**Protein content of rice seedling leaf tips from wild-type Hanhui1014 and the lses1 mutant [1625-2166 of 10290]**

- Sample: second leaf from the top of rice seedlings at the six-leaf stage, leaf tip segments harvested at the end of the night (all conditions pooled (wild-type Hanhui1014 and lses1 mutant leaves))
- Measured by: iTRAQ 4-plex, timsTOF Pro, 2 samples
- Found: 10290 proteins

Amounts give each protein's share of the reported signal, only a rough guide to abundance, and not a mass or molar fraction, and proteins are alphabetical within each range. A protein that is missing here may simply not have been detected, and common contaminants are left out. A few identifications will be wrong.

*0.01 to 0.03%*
Id	Name
A0A0E0FF07	NmrA-like domain-containing protein
A0A0E0FI12	Proteasome subunit alpha type
A0A0E0FJA3	Sugar phosphate transporter domain-containing protein
A0A0E0FK09	Isocitrate dehydrogenase
A0A0E0FK10	Isocitrate dehydrogenase
A0A0E0FKP6	CP12 domain-containing protein
A0A0E0FL85	Dihydrolipoyl dehydrogenase
A0A0E0FN39	Peptide deformylase
A0A0E0FP65	Uncharacterized protein
A0A0E0FQJ9	Ribosomal protein L7/L12 C-terminal domain-containing protein
A0A0E0FQP5	persulfide dioxygenase
A0A0E0FQU0	Phosphotransferase
A0A0E0FRR0	Uncharacterized protein
A0A0E0FSV9	Mitochondrial-processing peptidase subunit alpha
A0A0E0FT81	3-hydroxyisobutyryl-CoA hydrolase
A0A0E0FUT1	Uncharacterized protein
A0A0E0FVT1	SOUL heme-binding protein
A0A0E0FW49	Actin-7
A0A0E0FXL0	RRM domain-containing protein
A0A0E0FYK9	S-formylglutathione hydrolase
A0A0E0G0A4	Uncharacterized protein
A0A0E0G125	sucrose-phosphate phosphatase
A0A0E0G126	Sucrose-phosphatase
A0A0E0G236	Succinate-semialdehyde dehydrogenase
A0A0E0G2J5	Nucleoid-associated protein
A0A0E0G2W7	ADP ATP carrier protein
A0A0E0G300	Glycosyltransferase
A0A0E0G3J2	UDP-glycosyltransferases domain-containing protein
A0A0E0G3P8	K Homology domain-containing protein
A0A0E0G5M4	GST C-terminal domain-containing protein
A0A0E0G7G2	Cytochrome b-c1 complex subunit Rieske mitochondrial
A0A0E0G871	NAD(P)-binding domain-containing protein
A0A0E0G878	Uncharacterized protein
A0A0E0GBY5	Carbamoyl phosphate synthase small chain, chloroplastic
A0A0E0GE88	J domain-containing protein
A0A0E0GGD2	LysM domain-containing protein
A0A0E0GGS2	Tonoplast intrinsic protein
A0A0E0GGS5	Rieske domain-containing protein
A0A0E0GH11	Phosphoserine aminotransferase
A0A0E0GIS8	methionine--tRNA ligase
A0A0E0GJ14	Probable glucan 1,3-alpha-glucosidase
A0A0E0GJV3	CTLH domain-containing protein
A0A0E0GLI6	Uncharacterized protein
A0A0E0GLX9	hydroxyacylglutathione hydrolase
A0A0E0GLY0	hydroxyacylglutathione hydrolase
A0A0E0GMF4	Superoxide dismutase
A0A0E0GPF7	PRISE-like Rossmann-fold domain-containing protein
A0A0E0GQ55	PIFI-like Ig-like domain-containing protein
A0A0E0GQ62	Inositol-1-monophosphatase
A0A0E0GQD9	Subtilisin-like protease
A0A0E0GQJ6	Fe2OG dioxygenase domain-containing protein
A0A0E0GSY2	3,4-dihydroxy-2-butanone kinase
A0A0E0GT94	Peptidase M50 domain-containing protein
A0A0E0GTJ0	DUF3700 domain-containing protein
A0A0E0GTW8	Peptidase C1A papain C-terminal domain-containing protein
A0A0E0GV00	40S ribosomal protein S15
A0A0E0GV23	Thioredoxin
A0A0E0GVM4	Leucine aminopeptidase
A0A0E0GVN5	ADF-H domain-containing protein
A0A0E0GVR0	Major facilitator superfamily (MFS) profile domain-containing protein
A0A0E0GVR1	Major facilitator superfamily (MFS) profile domain-containing protein
A0A0E0GVW4	RNA helicase
A0A0E0GVW8	Large ribosomal subunit protein uL18c
A0A0E0GW91	Amine oxidase domain-containing protein
A0A0E0GWD1	S1 motif domain-containing protein
A0A0E0GYV2	ribose-5-phosphate isomerase
A0A0E0GZ70	Serine carboxypeptidase 1
A0A0E0H0I1	30S ribosomal protein S11, chloroplastic
A0A0E0H0Z8	GrpE protein homolog
A0A0E0H1H2	Gamma-glutamylcyclotransferase
A0A0E0H2P2	Enoyl reductase (ER) domain-containing protein
A0A0E0H6M5	glycerol kinase
A0A0E0H7X1	4-coumarate--CoA ligase
A0A0E0HAJ7	Proteasome subunit beta
A0A0E0HAY1	Serine/threonine-protein phosphatase 5
A0A0E0HBS0	Ribosomal protein L15
A0A0E0HCN8	Protein kinase domain-containing protein
A0A0E0HCV9	HMA domain-containing protein
A0A0E0HE79	Fructose-bisphosphate aldolase
A0A0E0HHC6	Aldehyde dehydrogenase domain-containing protein
A0A0E0HHL6	WPP domain-containing protein
A0A0E0HIM5	PDZ domain-containing protein
A0A0E0HLJ5	Peptidase S9 prolyl oligopeptidase catalytic domain-containing protein
A0A0E0HLP9	Proteasome subunit alpha type
A0A0E0HLW6	Small ribosomal subunit protein uS8c
A0A0E0HND4	Peroxidase
A0A0E0HNQ9	Cyanobacterial aminoacyl-tRNA synthetase CAAD domain-containing protein
A0A0E0HPU6	Damage-control phosphatase ARMT1-like metal-binding domain-containing protein
A0A0E0HR36	Immunophilin-like
A0A0E0HTS6	red chlorophyll catabolite reductase
A0A0E0HU53	ATP synthase subunit O, mitochondrial
A0A0E0HUF0	D-3-phosphoglycerate dehydrogenase
A0A0E0HXE6	Pyruvate kinase
A0A0E0HXI2	40S ribosomal protein S15
A0A0E0HYB6	ABC1 atypical kinase-like domain-containing protein
A0A0E0I0D3	Cyanobacterial aminoacyl-tRNA synthetase CAAD domain-containing protein
A0A0E0I0M1	Small ribosomal subunit protein uS8c
A0A0E0I3C6	NAD-dependent epimerase/dehydratase domain-containing protein
A0A0E0I6Q9	MI domain-containing protein
A0A0E0IDG1	14-3-3 domain-containing protein
A0A0E0IDT3	tricin synthase
A0A0E0IFR9	GST N-terminal domain-containing protein
A0A0E0IKK6	Light-regulated protein
A0A0E0IMW6	Phosphatidylinositol-specific phospholipase C X domain-containing protein
A0A0E0IMW7	DNA-(apurinic or apyrimidinic site) endonuclease 2
A0A0E0IMW8	DNA-(apurinic or apyrimidinic site) endonuclease 2
A0A0E0IMX0	Phosphatidylinositol-specific phospholipase C X domain-containing protein
A0A0E0IMX1	GRF-type domain-containing protein
A0A0E0IMX2	GRF-type domain-containing protein
A0A0E0IQN7	Uncharacterized protein
A0A0E0IRN1	Alanine aminotransferase 2
A0A0E0IUX6	Malic enzyme
A0A0E0IYX4	Dirigent protein
A0A0E0IZP9	Methylthioribose-1-phosphate isomerase
A0A0E0IZQ0	Methylthioribose-1-phosphate isomerase
A0A0E0J2I9	Cofactor assembly of complex C subunit B
A0A0E0J2L4	chalcone synthase
A0A0E0J3Q6	NAD-dependent epimerase/dehydratase domain-containing protein
A0A0E0J798	Uncharacterized protein
A0A0E0J800	glutathione transferase
A0A0E0J806	3-deoxy-8-phosphooctulonate synthase
A0A0E0JBB8	diaminopimelate epimerase
A0A2H4C477	Superoxide dismutase
A6MZB5	40S ribosomal protein S15
A6MZM7	40S ribosomal protein S14
ACT7	Actin-7
ADF4	Actin-depolymerizing factor 4
AIP1	DEAD-box ATP-dependent RNA helicase 56
AIP2	DEAD-box ATP-dependent RNA helicase 15
ALDH5F1	Succinate-semialdehyde dehydrogenase, mitochondrial
AQP	Aquaporin
AT9	Acyl transferase 9
B1377B10.5	3 4-dihydroxy-2-butanone kinase putative expressed
B7EEX2	cDNA clone:J013151C17 full insert sequence
B7ERZ5	Pyruvate decarboxylase isozyme 2
CARA	Carbamoyl phosphate synthase small chain, chloroplastic
CEBIP	Chitin elicitor-binding protein
CHS1	Chalcone synthase 1
CURT1A	Putative curvature thylakoid 1A
DAPF	Diaminopimelate epimerase, chloroplastic
DJA7A	Chaperone protein dnaJ A7A, chloroplastic
DJA7B	Chaperone protein dnaJ A7B, chloroplastic
DJA8	Chaperone protein dnaJ A8, chloroplastic
EGY3	Probable zinc metalloprotease EGY3, chloroplastic
FBA1	Fructose-bisphosphate aldolase 1, cytoplasmic
GDH1	Glutamate dehydrogenase 1, mitochondrial
GF14A	14-3-3-like protein GF14-A
GME-2	GDP-mannose 3,5-epimerase 2
H0107B07.4	H0107B07.4 protein
H0306F12.7	H0306F12.7 protein
H0821G03.7	H0811D08.16 protein
HCAR	7-hydroxymethyl chlorophyll a reductase, chloroplastic
IDI2	Methylthioribose-1-phosphate isomerase
LOC_Os03g01190	Oxidoreductase zinc-binding dehydrogenase family protein expressed
LOC_Os03g11120	Methionyl-tRNA synthetase putative expressed
LOC_Os03g11960	Superoxide dismutase
LOC_Os03g19890	ETC complex I subunit conserved region family protein expressed
LOC_Os03g21720	Os03g0335300 protein
LOC_Os03g29730	Expressed protein
LOC_Os03g51000	3 4-dihydroxy-2-butanone kinase putative expressed
LOC_Os03g60820	Sugar transporter family protein putative expressed
LOC_Os03g62510	FAD dependent oxidoreductase family protein expressed
LOC_Os10g18340	Expressed protein
LOC_Os10g25130	Alanine aminotransferase 2 putative expressed
LOC_Os11g07670	Dirigent protein
LOC_Os11g11050	Methylthioribose-1-phosphate isomerase
LOC_Os11g32320	Expressed protein
LOC_Os12g25710	Bifunctional aminoacyl-tRNA synthetase putative expressed
MDH	Malate dehydrogenase
MSBP2	Membrane steroid-binding protein 2
NAD9	NADH dehydrogenase [ubiquinone] iron-sulfur protein 3
OJ1134F05.4	Phosphoserine aminotransferase
OJ1343_B12.101	Aldo/keto reductase family-like protein
OJ1343_D04.123	Putative sex determination protein tasselseed 2
OJ1559_F09.109	Os07g0208000 protein
OJ1664_D08.107	Os07g0212200 protein
Os01g0106300	Os01g0106300 protein
Os01g0238500	Branched-chain amino acid aminotransferase-like
Os01g0255000	Os01g0255000 protein
Os01g0276100	Isocitrate dehydrogenase
Os01g0337900	Dihydrolipoyl dehydrogenase
Os01g0375200	Os01g0375200 protein
Os01g0600000	Os01g0600000 protein
Os01g0667200	Os01g0667200 protein
Os01g0739000	Mitochondrial processing peptidase
Os01g0749200	Os01g0749200 protein
Os01g0752200	Os01g0752200 protein
Os01g0850900	Os01g0850900 protein
Os01g0916600	Os01g0916600 protein
Os01g0953600	Probable NADPH:quinone oxidoreductase 1
Os02g0115600	Heat shock factor protein hsf8-like
Os02g0120900	Os02g0120900 protein
Os02g0162500	Os02g0162500 protein
Os02g0170100	Glycine cleavage system H protein
Os02g0180200	Os02g0180200 protein
Os02g0478600	Os02g0478600 protein
Os02g0520800	Cytochrome b-c1 complex subunit Rieske mitochondrial
Os02g0534800	40S ribosomal protein S14
Os02g0556100	Dehydrogenase-like protein
Os02g0556800	Os02g0556800 protein
Os02g0686600	Os02g0686600 protein
Os02g0709200	Os02g0709200 protein
Os02g0725200	Os02g0725200 protein
Os02g0804500	Os02g0804500 protein
Os03g0101600	Os03g0101600 protein
Os03g0137600	Expressed protein
Os03g0219200	Os03g0219200 protein
Os03g0247000	Clp amino terminal domain containing protein expressed
Os03g0332400	Hydroxyacylglutathione hydrolase putative expressed
Os03g0758900	Os03g0758900 protein
Os03g0767500	Thioredoxin-like protein HCF164, chloroplastic
Os03g0800700	Thioredoxin H2-2
Os03g0827700	DEAD-box ATP-dependent RNA helicase 3, chloroplastic
Os03g0841900	Os03g0841900 protein
Os04g0227500	OSJNBb0015G09.12 protein
Os04g0321700	OSJNBb0062H02.3 protein
Os04g0551700	Os04g0551700 protein
Os04g0683700	OSJNBa0088H09.2 protein
Os05g0204900	Os05g0204900 protein
Os05g0274900	Ribosomal protein L15
Os05g0310500	Os05g0310500 protein
Os05g0337400	Os05g0337400 protein
Os05g0350500	Os05g0350500 protein
Os05g0361900	Os05g0361900 protein
Os05g0543200	Os05g0543200 protein
Os05g0568900	Os05g0568900 protein
Os06g0167600	Proteasome subunit alpha type-4-2
Os06g0177100	Proteasome subunit alpha type-4-3
Os06g0264800	Os06g0264800 protein
Os06g0325500	Os06g0325500 protein
Os06g0646500	Os06g0646500 protein
Os06g0704700	Os06g0704700 protein
Os07g0143000	Os07g0143000 protein
Os07g0184300	Os07g0184300 protein
Os07g0664300	Os07g0664300 protein
Os08g0120500	Os08g0120500 protein
Os08g0558200	Os08g0558200 protein
Os09g0467200	Os09g0467200 protein
Os09g0529100	Probable 6-phosphogluconolactonase 4, chloroplastic
Os09g0532700	Deoxyribodipyrimidine photolyase family protein-like
Os09g0535900	Os09g0535900 protein
Os10g0493600	Alpha-galactosidase
Os10g0577700	Expressed protein
Os11g0526200	Os11g0526200 protein
Os11g0657100	Os11g0657100 protein
Os12g0169700	Expressed protein
Os12g0533700	Os12g0533700 protein
OsGRP2	OsGRP2
OSIGBa0092E01.5	H0306B06.9 protein
OSIGBa0097I24.1	OSIGBa0097I24.1 protein
OSIGBa0134P10.10	OSIGBa0134P10.10 protein
OSIGBa0160I14.6	GrpE protein homolog
OsI_00053	NmrA-like domain-containing protein
OsI_00447	Aminoacyl-transfer RNA synthetases class-II family profile domain-containing protein
OsI_00687	Uncharacterized protein
OsI_01081	aminodeoxychorismate lyase
OsI_01091	Sugar phosphate transporter domain-containing protein
OsI_01744	Dihydrolipoyl dehydrogenase
OsI_01994	Uncharacterized protein
OsI_021067	Proteasome subunit alpha type-4-2
OsI_021120	Proteasome subunit alpha type-4-1
OsI_02373	RNA helicase
OsI_02711	Uncharacterized protein
OsI_03070	Malate dehydrogenase
OsI_03191	persulfide dioxygenase
OsI_03671	Mitochondrial-processing peptidase subunit alpha
OsI_03735	Large ribosomal subunit protein uL13c
OsI_04178	Uncharacterized protein
OsI_04454	Uncharacterized protein
OsI_04628	Uncharacterized protein
OsI_04919	RRM domain-containing protein
OsI_05096	Spermatogenesis-associated protein 20-like TRX domain-containing protein
OsI_05238	NAD(P)H dehydrogenase (quinone)
OsI_05631	Uncharacterized protein
OsI_05960	30S ribosomal protein S11, chloroplastic
OsI_06100	Nucleoid-associated protein
OsI_06319	ADP ATP carrier protein
OsI_06963	GST C-terminal domain-containing protein
OsI_07208	40S ribosomal protein S15a
OsI_07438	Cytochrome b-c1 complex subunit Rieske mitochondrial
OsI_07537	30S ribosomal protein S11, chloroplastic
OsI_07655	Uncharacterized protein
OsI_08511	Uncharacterized protein
OsI_08636	Carbamoyl phosphate synthase small chain, chloroplastic
OsI_08761	SET domain-containing protein
OsI_09873	LysM domain-containing protein
OsI_09926	Uncharacterized protein
OsI_10010	Tonoplast intrinisic protein 11
OsI_10012	Rieske domain-containing protein
OsI_10089	Phosphoserine aminotransferase
OsI_10474	methionine--tRNA ligase
OsI_10740	Clp R domain-containing protein
OsI_10796	CTLH domain-containing protein
OsI_11123	pyruvate decarboxylase
OsI_11228	Argininosuccinate lyase
OsI_11422	hydroxyacylglutathione hydrolase
OsI_11454	EGF-like calcium-binding domain-containing protein
OsI_12184	PRISE-like Rossmann-fold domain-containing protein
OsI_12403	PIFI-like Ig-like domain-containing protein
OsI_12408	Inositol-1-monophosphatase
OsI_12513	Ribosomal protein L15
OsI_13310	3,4-dihydroxy-2-butanone kinase
OsI_13473	DUF3700 domain-containing protein
OsI_13535	Uncharacterized protein
OsI_13912	40S ribosomal protein S15
OsI_13929	Thioredoxin
OsI_14085	Leucine aminopeptidase
OsI_14097	ADF-H domain-containing protein
OsI_14118	Major facilitator superfamily (MFS) profile domain-containing protein
OsI_14156	Large ribosomal subunit protein uL18c
OsI_14265	Amine oxidase domain-containing protein
OsI_14279	Water stress and hypersensitive response domain-containing protein
OsI_14295	S1 motif domain-containing protein
OsI_14471	Thioredoxin-like fold domain-containing protein
OsI_15357	Uncharacterized protein
OsI_15938	GrpE protein homolog
OsI_16082	Gamma-glutamylcyclotransferase
OsI_16907	Plastid lipid-associated protein/fibrillin conserved domain-containing protein
OsI_17978	4-coumarate--CoA ligase
OsI_18743	Proteasome subunit beta
OsI_18833	Serine/threonine-protein phosphatase 5
OsI_19264	Ribosomal protein L15
OsI_19406	Peptidase C1A papain C-terminal domain-containing protein
OsI_19498	Uncharacterized protein
OsI_19503	Uncharacterized protein
OsI_19510	HMA domain-containing protein
OsI_19569	ERBB-3 BINDING PROTEIN 1
OsI_19576	NAD-dependent epimerase/dehydratase domain-containing protein
OsI_19641	Uncharacterized protein
OsI_20842	WPP domain-containing protein
OsI_21033	PDZ domain-containing protein
OsI_22771	Damage-control phosphatase ARMT1-like metal-binding domain-containing protein
OsI_23009	Uncharacterized protein
OsI_23896	Uncharacterized protein
OsI_23958	D-3-phosphoglycerate dehydrogenase
OsI_25004	ubiquitinyl hydrolase 1
OsI_25153	40S ribosomal protein S15
OsI_25335	Small ribosomal subunit protein uS8c
OsI_25360	NAD-dependent epimerase/dehydratase domain-containing protein
OsI_25421	ABC1 atypical kinase-like domain-containing protein
OsI_25916	ABC transporter B family member 28
OsI_26761	NAD-dependent epimerase/dehydratase domain-containing protein
OsI_27235	Ketoreductase domain-containing protein
OsI_27634	MI domain-containing protein
OsI_29626	14-3-3 domain-containing protein
OsI_29750	tricin synthase
OsI_29850	N-acyl-aliphatic-L-amino acid amidohydrolase
OsI_30255	GST N-terminal domain-containing protein
OsI_31697	glutathione transferase
OsI_32152	Photolyase/cryptochrome alpha/beta domain-containing protein
OsI_32177	Phosphatidylinositol-specific phospholipase C X domain-containing protein
OsI_33417	Alanine aminotransferase 2
OsI_34152	Alpha-galactosidase
OsI_34782	CS domain-containing protein
OsI_35332	Dirigent protein
OsI_35550	Methylthioribose-1-phosphate isomerase
OsI_36193	Ubiquitin-like 1-activating enzyme E1A
OsI_36316	Uncharacterized protein
OsI_36894	Prokaryotic-type class I peptide chain release factors domain-containing protein
OsI_37621	Uncharacterized protein
OsI_38226	proline--tRNA ligase
OSJNBa0004G03.20	Cucumisin-like serine protease putative expressed
OSJNBa0010D22.23	Expressed protein
OSJNBa0010D22.28	Inositol-1-monophosphatase
OSJNBa0010H02.5	OSJNBa0010H02.5 protein
OSJNBa0014O06.18	Putative methionyl-tRNA synthetase
OSJNBa0032E21.07	Papain family cysteine protease containing protein expressed
OSJNBa0032G11.21	Putative ribosomal S1 protein (With alternative splicing)
OSJNBa0032G11.5	Os03g0843300 protein
OSJNBa0052F07.28	40S ribosomal protein S15 putative expressed
OSJNBa0053E01.2	HMA domain-containing protein
OSJNBa0084A10.6	GrpE protein homolog
OSJNBa0087M10.1	Ribosomal protein L15
OSJNBb0034P05.1	Expressed protein
OSJNBb0061I18.10	Putative alanine aminotransferase
OSJNBb0081B07.15	Putative sugar transporter protein
OsJ_01049	Sugar phosphate transporter domain-containing protein
OsJ_02176	RNA helicase
OsJ_02942	persulfide dioxygenase
OsJ_03392	Uncharacterized protein
OsJ_04196	Actin-7
OsJ_05162	Uncharacterized protein
OsJ_06467	GST C-terminal domain-containing protein
OsJ_06940	quinol--cytochrome-c reductase
OsJ_08102	Putative histidinol-phosphate transaminase
OsJ_09330	Uncharacterized protein
OsJ_09401	Rieske domain-containing protein
OsJ_11576	PIFI-like Ig-like domain-containing protein
OsJ_12967	40S ribosomal protein S15
OsJ_13139	ADF-H domain-containing protein
OsJ_13328	Water stress and hypersensitive response domain-containing protein
OsJ_14740	30S ribosomal protein S11, chloroplastic
OsJ_15704	Plastid lipid-associated protein/fibrillin conserved domain-containing protein
OsJ_17876	Ribosomal protein L15
OsJ_17999	Cathepsin B-like cysteine protease
OsJ_18112	HMA domain-containing protein
OsJ_23352	40S ribosomal protein S15
OsJ_30114	Photolyase/cryptochrome alpha/beta domain-containing protein
OsJ_32006	Alpha-galactosidase
OsJ_34083	Uncharacterized protein
OsNADPH-1	NADPH oxidoreductase
OsPBB1	Proteasome subunit beta
OVP1	H(+)-exporting diphosphatase
P0017B12.8-1	Inorganic diphosphatase H+-translocating vacuolar membrane
P0047B08.9	Malate dehydrogenase
P0473C09.107	Os07g0464600 protein
P0711H09.5	Putative aminoacylase
P93409	Vacuolar H+-pyrophosphatase
PAC1A	Proteasome subunit alpha type-4-1
PAO	Pheophorbide a oxygenase, chloroplastic
PDC2	Pyruvate decarboxylase 2
psbD	Photosystem II D2 protein
psbF	Cytochrome b559 subunit beta
Q9S768	Alanine aminotransferase
Q9XEN1	WPP domain-containing protein
RCCR1	Red chlorophyll catabolite reductase 1, chloroplastic
ROMT-15	Tricin synthase 1
RPL12-2	Large ribosomal subunit protein bL12c
RPL18	Large ribosomal subunit protein uL18c
rpl2	50S ribosomal protein L2 chloroplastic
rpl2-A	Large ribosomal subunit protein uL2cz/uL2cy
RPS15	Small ribosomal subunit protein uS19
SODCC1	Superoxide dismutase [Cu-Zn] 1
TIP1-1	Probable aquaporin TIP1-1
TPR3	Protein TPR3
TPT	Triose phosphate/phosphate translocator TPT, chloroplastic

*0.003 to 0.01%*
Gene or accession	Description
A0A067Y2M2	ATP synthase subunit beta
A0A0E0FHS3	CBS domain-containing protein
A0A0E0FM26	ATP-dependent Clp protease proteolytic subunit
A0A0E0FPJ7	Uncharacterized protein
A0A0E0FQ96	UBC core domain-containing protein
A0A0E0FQC7	Ketol-acid reductoisomerase
A0A0E0FRS1	Uncharacterized protein
A0A0E0G5S1	26S proteasome regulatory subunit 6B homolog
A0A0E0G7Y9	Thaumatin-like protein
A0A0E0GB16	Uroporphyrinogen decarboxylase
A0A0E0GB91	Large ribosomal subunit protein uL11c
A0A0E0GTS1	Beta-glucosidase
A0A0E0H1D3	PCI domain-containing protein
A0A0E0H2L4	PCI domain-containing protein
A0A0E0H2Z7	Glutaredoxin domain-containing protein
A0A0E0H9B6	Protein kinase domain-containing protein
A0A0E0HA08	arginine--tRNA ligase
A0A0E0HGH7	UspA domain-containing protein
A0A0E0HHW0	ATP synthase subunit beta
A0A0E0HJ89	V-type proton ATPase subunit C
A0A0E0HJ90	V-type proton ATPase subunit C
A0A0E0HJ91	V-type proton ATPase subunit C
A0A0E0HJ92	V-type proton ATPase subunit C
A0A0E0HQ08	Carboxypeptidase
A0A0E0HQC2	Tonoplast intrinsic protein
A0A0E0HS38	Uncharacterized protein
A0A0E0HVA3	Nudix hydrolase domain-containing protein
A0A0E0I6Q4	Succinate dehydrogenase [ubiquinone] iron-sulfur subunit mitochondrial
A0A0E0ICH6	Lipocalin/cytosolic fatty-acid binding domain-containing protein
A0A0E0IDE9	Glucose-6-phosphate isomerase
A0A0E0IKB9	Chlorophyll a-b binding protein chloroplastic
A0A0E0IKC0	Chlorophyll a-b binding protein chloroplastic
A0A0E0IQI2	RRM domain-containing protein
A0A0E0IUE2	Alpha-galactosidase
A0A0E0IUE3	Alpha-galactosidase
A0A0E0IYB1	Elongation factor 1-gamma
A0A0E0J225	Oxysterol-binding protein
ACLB-1	ATP-citrate synthase beta chain protein 1
GLN1-2	Glutamine synthetase cytosolic isozyme 1-2
GRXC6	Glutaredoxin-C6
H0807C06-H0308C08.5	H0807C06-H0308C08.5 protein
H9CWR9	Receptor-like protein kinase 1
K9JEP1	CBSX4
LOC_Os03g03020	50S ribosomal protein L11 chloroplast putative expressed
LOC_Os03g16690	Os03g0274000 protein
LOC_Os03g52690	CBS domain containing protein expressed
LOC_Os10g35070	Alpha-galactosidase
OJ1111_H02.2	Putative glutamate/malate translocator
OJ1126B12.3	Putative plastid ribosomal protein L11
OPR11	Putative 12-oxophytodienoate reductase 11
Os01g0507900	ATP-dependent Clp protease proteolytic subunit
Os01g0607900	Os01g0607900 protein
Os01g0622300	Uroporphyrinogen decarboxylase 1, chloroplastic
Os01g0673600	Os01g0673600 protein
Os02g0220600	Elongation factor 1-gamma 1
Os02g0325100	Os02g0325100 protein
Os02g0523500	Ribonuclease
Os03g0122200	Os03g0122200 protein
Os03g0737000	Os03g0737000 protein
Os03g0858100	Os03g0858100 protein
Os04g0254000	Os04g0254000 protein
Os04g0444600	OSJNBa0027P08.4 protein
Os04g0629500	Thioredoxin-like protein CXXS1
Os04g0657500	OSJNBa0071I13.19 protein
Os05g0155500	Importin subunit alpha
Os05g0155601	Importin subunit alpha-1b
Os05g0501700	Os05g0501700 protein
Os05g0593100	V-type proton ATPase subunit C
Os06g0186400	Carboxypeptidase
Os06g0712200	Os06g0712200 protein
Os08g0440100	Os08g0440100 protein
Os08g0557400	Os08g0557400 protein
Os09g0439500	Chlorophyll a-b binding protein chloroplastic
Os09g0471100	Peroxidase
Os10g0140200	Alpha-mannosidase
Os10g0321700	Os10g0321700 protein
OSIGBa0101P20.7	OSIGBa0101P20.7 protein
OsI_00602	NADH-cytochrome b5 reductase
OsI_01541	ATP citrate synthase
OsI_02123	ATP-dependent Clp protease proteolytic subunit
OsI_02797	Protein kinase domain-containing protein
OsI_02909	Uroporphyrinogen decarboxylase
OsI_03093	Ketol-acid reductoisomerase, chloroplastic
OsI_03230	UBC core domain-containing protein
OsI_04163	Proteasome subunit alpha type
OsI_07785	NAP1-related protein 2
OsI_09055	Chlorophyll a-b binding protein chloroplastic
OsI_10575	Glutamine synthetase
OsI_10940	Uncharacterized protein
OsI_13431	CBS domain-containing protein
OsI_13515	Uncharacterized protein
OsI_16580	Glutaredoxin domain-containing protein
OsI_17385	Gamma-aminobutyrate transaminase 1, mitochondrial
OsI_17541	Thioredoxin domain-containing protein
OsI_21221	V-type proton ATPase subunit C
OsI_22823	TIP22
OsI_23273	Uncharacterized protein
OsI_24435	Nudix hydrolase domain-containing protein
OsI_27631	Succinate dehydrogenase [ubiquinone] iron-sulfur subunit mitochondrial
OsI_29372	Lipocalin/cytosolic fatty-acid binding domain-containing protein
OsI_29615	Glucose-6-phosphate isomerase
OsI_32713	Alpha-mannosidase
OsI_34149	Alpha-galactosidase
OSJNBa0069E14.7	Glycosyl hydrolase family 3 N terminal domain containing protein expressed
OSJNBb0016H12.19	CBS domain containing protein expressed
OsJ_01953	ATP-dependent Clp protease proteolytic subunit
OsJ_02553	Protein kinase domain-containing protein
OsJ_05923	Elongation factor 1-gamma 2
OsJ_10316	Uncharacterized protein
OsJ_12490	CBS domain-containing protein
OsJ_25852	Succinate dehydrogenase [ubiquinone] iron-sulfur subunit mitochondrial
OsRPT3	26S proteasome regulatory particle triple-A ATPase subunit3
PAG1	Proteasome subunit alpha type-3
Q84PD6	Protein tyrosine phosphatase-like protein
SDH2-1	Succinate dehydrogenase [ubiquinone] iron-sulfur subunit 1, mitochondrial
TIP2-2	Probable aquaporin TIP2-2